## Apis mellifera Apolipoprotein D (LOC409278)

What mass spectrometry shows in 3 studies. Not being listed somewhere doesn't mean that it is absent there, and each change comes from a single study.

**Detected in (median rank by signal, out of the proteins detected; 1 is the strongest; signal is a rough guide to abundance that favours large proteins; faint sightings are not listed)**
* venom [#280 of 450 (1 study)]
* whole body [#780 of 1700 (1 study)]
* sperm [#2200 of 3400 (1 study)]